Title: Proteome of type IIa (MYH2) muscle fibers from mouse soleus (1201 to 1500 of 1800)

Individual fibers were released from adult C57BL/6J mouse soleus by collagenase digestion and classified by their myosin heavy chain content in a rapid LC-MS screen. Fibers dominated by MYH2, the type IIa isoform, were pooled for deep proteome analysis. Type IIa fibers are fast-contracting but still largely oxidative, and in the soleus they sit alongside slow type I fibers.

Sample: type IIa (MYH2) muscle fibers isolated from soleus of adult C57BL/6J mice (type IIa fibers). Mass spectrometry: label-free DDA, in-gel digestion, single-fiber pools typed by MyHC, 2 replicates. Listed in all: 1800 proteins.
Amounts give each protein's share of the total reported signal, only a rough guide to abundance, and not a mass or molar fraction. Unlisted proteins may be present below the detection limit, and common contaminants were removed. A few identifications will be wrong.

Rps2 (Small ribosomal subunit protein uS5): 2.6 ppm; Sec61b (Protein transport protein Sec61 subunit beta): 2.6 ppm; Sec61a2/Sec61a1 (Protein transport protein Sec61 subunit alpha isoform 2): 2.6 ppm; Serpinc1 (Antithrombin-III): 2.6 ppm; Ap2a2 (AP-2 complex subunit alpha-2): 2.6 ppm; Idh1 (Isocitrate dehydrogenase [NADP] cytoplasmic): 2.6 ppm; Gsto1 (Glutathione S-transferase omega-1): 2.6 ppm; Tuba8 (Tubulin alpha-8 chain): 2.6 ppm; Col12a1 (Collagen alpha-1(XII) chain): 2.6 ppm; Rpl10/Rpl10l (Large ribosomal subunit protein uL16): 2.6 ppm; Ptpmt1 (Phosphatidylglycerophosphatase and protein-tyrosine phosphatase 1): 2.6 ppm; Ears2 (Nondiscriminating glutamyl-tRNA synthetase EARS2, mitochondrial): 2.6 ppm; Mrpl15 (Large ribosomal subunit protein uL15m): 2.6 ppm; Mrpl23 (Large ribosomal subunit protein uL23m): 2.5 ppm.
Creld1 (Protein disulfide isomerase Creld1): 2.5 ppm; Plg (Plasminogen): 2.5 ppm; Gfer (FAD-linked sulfhydryl oxidase ALR): 2.5 ppm; Arpc4 (Actin-related protein 2/3 complex subunit 4): 2.5 ppm; Ralb (Ras-related protein Ral-B): 2.5 ppm; Sspn (Sarcospan): 2.5 ppm; Irgm1 (Immunity-related GTPase family M protein 1): 2.5 ppm; Syncrip (Heterogeneous nuclear ribonucleoprotein Q): 2.5 ppm; Pgam1 (Phosphoglycerate mutase 1): 2.5 ppm; Tor1aip2 (Torsin-1A-interacting protein 2): 2.5 ppm; Flad1 (FAD synthase): 2.5 ppm; Farsa (Phenylalanine--tRNA ligase alpha subunit): 2.5 ppm; Ipo5 (Importin-5): 2.5 ppm; Ergic3 (Endoplasmic reticulum-Golgi intermediate compartment protein 3): 2.5 ppm.
Mrps18b (Small ribosomal subunit protein mS40): 2.4 ppm; Fxn (Frataxin, mitochondrial): 2.4 ppm; Chchd7 (Coiled-coil-helix-coiled-coil-helix domain-containing protein 7): 2.4 ppm; Asah1 (Acid ceramidase): 2.4 ppm; Ube2n (Ubiquitin-conjugating enzyme E2 N): 2.4 ppm; Dad1 (Dolichyl-diphosphooligosaccharide--protein glycosyltransferase subunit DAD1): 2.4 ppm; Chpt1 (Cholinephosphotransferase 1): 2.4 ppm; Rpl13a (Large ribosomal subunit protein uL13): 2.4 ppm; Ccdc134 (Coiled-coil domain-containing protein 134): 2.4 ppm; Hsph1 (Heat shock protein 105 kDa): 2.4 ppm; Mydgf (Myeloid-derived growth factor): 2.4 ppm; Myoz3 (Myozenin-3): 2.4 ppm; Dctn3 (Dynactin subunit 3): 2.4 ppm; Fabp1 (Fatty acid-binding protein, liver): 2.4 ppm.
Sco2 (Protein SCO2 homolog, mitochondrial): 2.4 ppm; Rps21 (Small ribosomal subunit protein eS21): 2.4 ppm; Aoc3 (Amine oxidase [copper-containing] 3): 2.4 ppm; Clptm1 (Putative lipid scramblase CLPTM1): 2.4 ppm; Xirp2 (Xin actin-binding repeat-containing protein 2): 2.3 ppm; Tagln (Transgelin): 2.3 ppm; Abra (Actin-binding Rho-activating protein): 2.3 ppm; Rsu1 (Ras suppressor protein 1): 2.3 ppm; Ddx1 (ATP-dependent RNA helicase DDX1): 2.3 ppm; Mrpl57 (Large ribosomal subunit protein mL63): 2.3 ppm; Eif3e (Eukaryotic translation initiation factor 3 subunit E): 2.3 ppm; Mrps16 (Small ribosomal subunit protein bS16m): 2.3 ppm; Ergic1 (Endoplasmic reticulum-Golgi intermediate compartment protein 1): 2.3 ppm; Copb2 (Coatomer subunit beta'): 2.2 ppm.
Nt5c3a (Cytosolic 5'-nucleotidase 3A): 2.2 ppm; Eif5a/Eif5a2 (Eukaryotic translation initiation factor 5A-1): 2.2 ppm; Hdhd3 (Haloacid dehalogenase-like hydrolase domain-containing protein 3): 2.2 ppm; Mrps31 (Small ribosomal subunit protein mS31): 2.2 ppm; Pigs (GPI-anchor transamidase component PIGS): 2.2 ppm; Mrps35 (Small ribosomal subunit protein mS35): 2.2 ppm; Pls3 (Plastin-3): 2.2 ppm; Eif3k (Eukaryotic translation initiation factor 3 subunit K): 2.2 ppm; Usp14 (Ubiquitin carboxyl-terminal hydrolase 14): 2.2 ppm; Micu2 (Calcium uptake protein 2, mitochondrial): 2.2 ppm; Cdk5rap3 (CDK5 regulatory subunit-associated protein 3): 2.1 ppm; Hax1 (HCLS1-associated protein X-1): 2.1 ppm; Gbp6 (Guanylate-binding protein 6): 2.1 ppm; Rps23 (Small ribosomal subunit protein uS12): 2.1 ppm.
Elmod2 (ELMO domain-containing protein 2): 2.1 ppm; Plp2 (Proteolipid protein 2): 2.1 ppm; Fdxr (NADPH:adrenodoxin oxidoreductase, mitochondrial): 2.1 ppm; Hspb8 (Heat shock protein beta-8): 2.1 ppm; Tpt1 (Translationally-controlled tumor protein): 2.1 ppm; Lrrc59 (Leucine-rich repeat-containing protein 59): 2.1 ppm; Paics (Bifunctional phosphoribosylaminoimidazole carboxylase/phosphoribosylaminoimidazole succinocarboxamide synthetase): 2.1 ppm; Nudt6 (Nucleoside diphosphate-linked moiety X motif 6): 2.1 ppm; Flot2 (Flotillin-2): 2.1 ppm; Ppp2cb (Serine/threonine-protein phosphatase 2A catalytic subunit beta isoform): 2 ppm; Cops8 (COP9 signalosome complex subunit 8): 2 ppm; Mipep (Mitochondrial intermediate peptidase): 2 ppm; Ddt (D-dopachrome decarboxylase): 2 ppm; Tars1 (Threonine--tRNA ligase 1, cytoplasmic): 2 ppm.
Isca1 (Iron-sulfur cluster assembly 1 homolog, mitochondrial): 2 ppm; Rps29 (Small ribosomal subunit protein uS14): 2 ppm; Timm17b (Mitochondrial import inner membrane translocase subunit Tim17-B): 2 ppm; Mrps11 (Small ribosomal subunit protein uS11m): 2 ppm; Chchd6 (MICOS complex subunit Mic25): 2 ppm; Agps (Alkyldihydroxyacetonephosphate synthase, peroxisomal): 2 ppm; Chchd10 (Coiled-coil-helix-coiled-coil-helix domain containing 10): 2 ppm; Tmem126b (Complex I assembly factor TMEM126B, mitochondrial): 2 ppm; Sptbn2 (Spectrin beta chain): 2 ppm; Abcd3 (ATP-binding cassette sub-family D member 3): 2 ppm; Impa1 (Inositol monophosphatase 1): 1.9 ppm; Emc4 (ER membrane protein complex subunit 4): 1.9 ppm; Ckap4 (Cytoskeleton-associated protein 4): 1.9 ppm; Spcs2 (Signal peptidase complex subunit 2): 1.9 ppm.
Tppp3 (Tubulin polymerization-promoting protein family member 3): 1.9 ppm; Cds2 (Phosphatidate cytidylyltransferase 2): 1.9 ppm; Nlrx1 (NLR family member X1): 1.9 ppm; Flot1 (Flotillin-1): 1.9 ppm; Mrpl40 (Large ribosomal subunit protein mL40): 1.9 ppm; Chid1 (Chitinase domain-containing protein 1): 1.9 ppm; Kif1a (Kinesin-like protein KIF1A): 1.9 ppm; Rab5a (Ras-related protein Rab-5A): 1.9 ppm; Lactb (Serine beta-lactamase-like protein LACTB, mitochondrial): 1.9 ppm; Eef1b (Elongation factor 1-beta): 1.9 ppm; Phkg1 (Phosphorylase b kinase gamma catalytic chain, skeletal muscle/heart isoform): 1.9 ppm; Dnajb5 (DnaJ homolog subfamily B member 5): 1.8 ppm; Mrpl3 (Large ribosomal subunit protein uL3m): 1.8 ppm; Synpo (Synaptopodin): 1.8 ppm.
Cst3 (Cystatin-C): 1.8 ppm; Chchd1 (Small ribosomal subunit protein mS37): 1.8 ppm; Mtm1 (Myotubularin): 1.8 ppm; Tuba1a (Tubulin alpha-1A chain): 1.8 ppm; 2310061I04Rik (RIKEN cDNA 2310061I04 gene): 1.8 ppm; Cul4a (Cullin-4A): 1.8 ppm; Pnp (Purine nucleoside phosphorylase): 1.8 ppm; Col4a1 (Collagen alpha-1(IV) chain): 1.8 ppm; Mrps17 (Small ribosomal subunit protein uS17m): 1.8 ppm; Dnajc5 (DnaJ homolog subfamily C member 5): 1.8 ppm; Rpl3l (Large ribosomal subunit protein uL3-like): 1.8 ppm; Pet100 (Protein PET100 homolog, mitochondrial): 1.7 ppm; Kif5b (Kinesin-1 heavy chain): 1.7 ppm; Nit1 (Deaminated glutathione amidase): 1.7 ppm.
Mrps28 (Small ribosomal subunit protein bS1m): 1.7 ppm; Hspa2 (Heat shock-related 70 kDa protein 2): 1.7 ppm; Trnt1 (CCA tRNA nucleotidyltransferase 1, mitochondrial): 1.7 ppm; Myadm (Myeloid-associated differentiation marker): 1.7 ppm; Glrx2 (Glutaredoxin-2, mitochondrial): 1.7 ppm; Lta4h (Leukotriene A-4 hydrolase): 1.7 ppm; Rpl24 (Large ribosomal subunit protein eL24): 1.7 ppm; Anp32b (Acidic leucine-rich nuclear phosphoprotein 32 family member B): 1.7 ppm; Cox15 (Heme A synthase COX15): 1.7 ppm; Art1 (GPI-linked NAD(P)(+)--arginine ADP-ribosyltransferase 1): 1.7 ppm; Txlnb (Beta-taxilin): 1.7 ppm; Mtch1 (Mitochondrial carrier homolog 1): 1.7 ppm; Trmu (Mitochondrial tRNA-specific 2-thiouridylase 1): 1.7 ppm; Smim20 (Small integral membrane protein 20): 1.7 ppm.
Blvrb (Flavin reductase (NADPH)): 1.6 ppm; Acot8 (Acyl-coenzyme A thioesterase 8): 1.6 ppm; Supv3l1 (ATP-dependent RNA helicase SUPV3L1, mitochondrial): 1.6 ppm; Tmem205 (Transmembrane protein 205): 1.6 ppm; Kpnb1 (Importin subunit beta-1): 1.6 ppm; Mterf2 (Transcription termination factor 2, mitochondrial): 1.6 ppm; Inppl1 (Phosphatidylinositol 3,4,5-trisphosphate 5-phosphatase 2): 1.6 ppm; Coa6 (Cytochrome c oxidase assembly factor 6 homolog): 1.6 ppm; Myo1c (Unconventional myosin-Ic): 1.6 ppm; Abat (4-aminobutyrate aminotransferase, mitochondrial): 1.6 ppm; Dmac2l (ATP synthase subunit s, mitochondrial): 1.6 ppm; Rpl21 (Large ribosomal subunit protein eL21): 1.6 ppm; Stac3 (SH3 and cysteine-rich domain-containing protein 3): 1.6 ppm; Dnajc30 (DnaJ homolog subfamily C member 30, mitochondrial): 1.6 ppm.
Lmcd1 (LIM and cysteine-rich domains protein 1): 1.6 ppm; Mrpl27 (Large ribosomal subunit protein bL27m): 1.5 ppm; Txnl1 (Thioredoxin-like protein 1): 1.5 ppm; Taldo1 (Transaldolase): 1.5 ppm; Septin2 (Septin-2): 1.5 ppm; Rhot2 (Mitochondrial Rho GTPase 2): 1.5 ppm; Tha1 (L-threonine aldolase): 1.5 ppm; Agpat1 (1-acyl-sn-glycerol-3-phosphate acyltransferase alpha): 1.5 ppm; Scn1b (Sodium channel regulatory subunit beta-1): 1.5 ppm; Rab35 (Ras-related protein Rab-35): 1.5 ppm; Bri3bp (BRI3-binding protein): 1.5 ppm; St13 (Hsc70-interacting protein): 1.5 ppm; Snrpd3 (Small nuclear ribonucleoprotein Sm D3): 1.5 ppm; Them6 (Protein THEM6): 1.5 ppm.
Akr1a1 (Aldo-keto reductase family 1 member A1): 1.4 ppm; Ociad2 (OCIA domain-containing protein 2): 1.4 ppm; Spg7 (Mitochondrial inner membrane m-AAA protease component paraplegin): 1.4 ppm; Pdlim7 (PDZ and LIM domain protein 7): 1.4 ppm; Arf1/Arf3/Arf2 (ADP-ribosylation factor 1): 1.4 ppm; Uqcc5 (Ubiquinol-cytochrome c reductase complex assembly factor 5): 1.4 ppm; Lyrm7 (Complex III assembly factor LYRM7): 1.4 ppm; Rpl28 (Large ribosomal subunit protein eL28): 1.4 ppm; Vps26a (Vacuolar protein sorting-associated protein 26A): 1.4 ppm; Hars1 (Histidine--tRNA ligase, cytoplasmic): 1.4 ppm; Ppp6c (Serine/threonine-protein phosphatase 6 catalytic subunit): 1.4 ppm; Thop1 (Thimet oligopeptidase): 1.4 ppm; Ndufaf6 (NADH dehydrogenase (ubiquinone) complex I, assembly factor 6): 1.4 ppm; Ckb (Creatine kinase B-type): 1.4 ppm.
Mrps21 (Small ribosomal subunit protein bS21m): 1.4 ppm; Msrb2 (Methionine-R-sulfoxide reductase B2, mitochondrial): 1.4 ppm; Mtdh (Protein LYRIC): 1.4 ppm; Pdcd6 (Programmed cell death protein 6): 1.4 ppm; Vars1 (Valine--tRNA ligase): 1.4 ppm; Oplah (5-oxoprolinase): 1.4 ppm; Rpl38 (Large ribosomal subunit protein eL38): 1.3 ppm; Acad11 (Acyl-CoA dehydrogenase family member 11): 1.3 ppm; Cpox (Oxygen-dependent coproporphyrinogen-III oxidase, mitochondrial): 1.3 ppm; Guf1 (Translation factor Guf1, mitochondrial): 1.3 ppm; Emc6 (ER membrane protein complex subunit 6): 1.3 ppm; Mybph (Myosin-binding protein H): 1.3 ppm; Uqcc4 (Ubiquinol-cytochrome c reductase complex assembly factor 4): 1.3 ppm; Them4 (Acyl-coenzyme A thioesterase THEM4): 1.3 ppm.
Tmem70 (Transmembrane protein 70, mitochondrial): 1.3 ppm; H1-4 (Histone H1.4): 1.3 ppm; Ddrgk1 (DDRGK domain-containing protein 1): 1.3 ppm; Emc8 (ER membrane protein complex subunit 8): 1.3 ppm; Tapt1 (Transmembrane anterior posterior transformation protein 1): 1.3 ppm; Thtpa (Thiamine-triphosphatase): 1.3 ppm; S100a11 (Protein S100-A11): 1.3 ppm; Micu1 (Calcium uptake protein 1, mitochondrial): 1.3 ppm; Ide (Insulin-degrading enzyme): 1.2 ppm; Msi2 (RNA-binding protein Musashi homolog 2): 1.2 ppm; Perm1 (PGC-1 and ERR-induced regulator in muscle protein 1): 1.2 ppm; Mrpl16 (Large ribosomal subunit protein uL16m): 1.2 ppm; QNG1 (Queuosine 5'-phosphate N-glycosylase/hydrolase): 1.2 ppm; Serpinb1a (Leukocyte elastase inhibitor A): 1.2 ppm.
Lpcat3 (Lysophospholipid acyltransferase 5): 1.2 ppm; Aldh1a1 (Aldehyde dehydrogenase 1A1): 1.2 ppm; Dnajc28 (DnaJ homolog subfamily C member 28): 1.2 ppm; Mup18/Mup2/Mup6/… (Major urinary protein 18): 1.2 ppm; Rnf170 (E3 ubiquitin-protein ligase RNF170): 1.2 ppm; Rpl35 (Large ribosomal subunit protein uL29): 1.2 ppm; Kcna7 (Potassium voltage-gated channel subfamily A member 7): 1.2 ppm; Rer1 (Protein RER1): 1.2 ppm; Slc25a32 (Solute carrier family 25 member 32): 1.2 ppm; Surf4 (Surfeit locus protein 4): 1.2 ppm; Nqo1 (NAD(P)H dehydrogenase [quinone] 1): 1.2 ppm; Rpl34 (Large ribosomal subunit protein eL34): 1.1 ppm; Ola1 (Obg-like ATPase 1): 1.1 ppm; Tor1b (Torsin-1B): 1.1 ppm.
Ctage5 (cTAGE family member 5): 1.1 ppm; Atp5mc1/Atp5mc3/Atp5mc2 (ATP synthase F(0) complex subunit C1, mitochondrial): 1.1 ppm; Sh3glb1 (Endophilin-B1): 1.1 ppm; Yme1l1 (ATP-dependent zinc metalloprotease YME1L1): 1.1 ppm; Cul1 (Cullin-1): 1.1 ppm; Cops6 (COP9 signalosome complex subunit 6): 1.1 ppm; RTRAF (RNA transcription, translation and transport factor protein): 1.1 ppm; Rpia (Ribose-5-phosphate isomerase): 1.1 ppm; Ptcd2 (Pentatricopeptide repeat-containing protein 2, mitochondrial): 1.1 ppm; Smim8 (Small integral membrane protein 8): 1.1 ppm; Prep (Prolyl endopeptidase): 1.1 ppm; Iars1 (Isoleucine--tRNA ligase, cytoplasmic): 1.1 ppm; Skp1 (S-phase kinase-associated protein 1): 1.1 ppm; Mrpl24 (Large ribosomal subunit protein uL24m): 1.1 ppm.
Hint1 (Adenosine 5'-monophosphoramidase HINT1): 1.1 ppm; Prmt1 (Protein arginine N-methyltransferase 1): 1.1 ppm; Rras2 (Ras-related protein R-Ras2): 1.1 ppm; Yif1a (Protein YIF1A): 1.1 ppm; Cavin3 (Caveolae-associated protein 3): 1.1 ppm; Eif4e (Eukaryotic translation initiation factor 4E): 1.1 ppm; Eif2b2 (Translation initiation factor eIF2B subunit beta): 1.1 ppm; Bpnt1 (3'(2'),5'-bisphosphate nucleotidase 1): 1 ppm; Dnajc25 (DnaJ homolog subfamily C member 25): 1 ppm; Bnip3 (BCL2/adenovirus E1B 19 kDa protein-interacting protein 3): 1 ppm; Lum (Lumican): 1 ppm; Epm2a (Laforin): 1 ppm; Aimp1 (Aminoacyl tRNA synthase complex-interacting multifunctional protein 1): 1 ppm; Tollip (Toll-interacting protein): 1 ppm.
Sdhaf2 (Succinate dehydrogenase assembly factor 2, mitochondrial): 1 ppm; Stt3a (Dolichyl-diphosphooligosaccharide--protein glycosyltransferase subunit STT3A): 1 ppm; Ddx3y (ATP-dependent RNA helicase DDX3Y): 1 ppm; Dnlz (DNL-type zinc finger protein): 1 ppm; Marcks (Myristoylated alanine-rich C-kinase substrate): 1 ppm; Stom (Stomatin): 1 ppm; Cars2 (Probable cysteine--tRNA ligase, mitochondrial): 1 ppm; Sel1l (Protein sel-1 homolog 1): 0.99 ppm; Eml2 (Echinoderm microtubule-associated protein-like 2): 0.99 ppm; Ap1g1 (AP-1 complex subunit gamma-1): 0.99 ppm; Dpysl3 (Dihydropyrimidinase-related protein 3): 0.99 ppm; Acyp1 (Acylphosphatase-1): 0.97 ppm; Lman2l (VIP36-like protein): 0.97 ppm; Cystm1 (Cysteine-rich and transmembrane domain-containing protein 1): 0.97 ppm.
Dynll2 (Dynein light chain 2, cytoplasmic): 0.97 ppm; Reep1 (Receptor expression-enhancing protein 1): 0.96 ppm; Ktn1 (Kinectin): 0.96 ppm; Sptb (Spectrin beta chain, erythrocytic): 0.96 ppm; Mrpl14 (Large ribosomal subunit protein uL14m): 0.95 ppm; Serbp1 (SERPINE1 mRNA-binding protein 1): 0.91 ppm; Mrpl50 (Large ribosomal subunit protein mL50): 0.89 ppm; Slc35a4: 0.88 ppm; Stub1 (E3 ubiquitin-protein ligase CHIP): 0.88 ppm; Podxl (Podocalyxin): 0.88 ppm; Septin7 (Septin-7): 0.86 ppm; Clic4 (Chloride intracellular channel protein 4): 0.85 ppm; Anpep (Aminopeptidase N): 0.85 ppm; Card19 (Caspase recruitment domain-containing protein 19): 0.85 ppm.
Gps1 (COP9 signalosome complex subunit 1): 0.84 ppm; Phpt1 (14 kDa phosphohistidine phosphatase): 0.84 ppm; Fn3k (Fructosamine-3-kinase): 0.84 ppm; Slc37a4 (Solute carrier family 37 (Glucose-6-phosphate transporter), member 4): 0.83 ppm; Tm6sf1 (Transmembrane 6 superfamily member 1): 0.83 ppm; Aga (N(4)-(beta-N-acetylglucosaminyl)-L-asparaginase): 0.82 ppm; Usp9x (Ubiquitin carboxyl-terminal hydrolase 9X): 0.82 ppm; Gdpd1 (Lysophospholipase D GDPD1): 0.82 ppm; Ppic (Peptidyl-prolyl cis-trans isomerase C): 0.82 ppm; Gnas (Guanine nucleotide-binding protein G(s) subunit alpha isoforms short): 0.81 ppm; Tln1 (Talin-1): 0.81 ppm; Mif (Macrophage migration inhibitory factor): 0.8 ppm; Cald1 (Caldesmon 1): 0.8 ppm; Tm9sf2 (Transmembrane 9 superfamily member 2): 0.8 ppm.
Eif2b1 (Translation initiation factor eIF2B subunit alpha): 0.79 ppm; Atp1b3 (Sodium/potassium-transporting ATPase subunit beta-3): 0.79 ppm; Acsl6 (Long-chain-fatty-acid--CoA ligase 6): 0.78 ppm; Ecpas (Proteasome adapter and scaffold protein ECM29): 0.78 ppm; Mlf1 (Myeloid leukemia factor 1): 0.78 ppm; Agpat5 (1-acyl-sn-glycerol-3-phosphate acyltransferase epsilon): 0.78 ppm.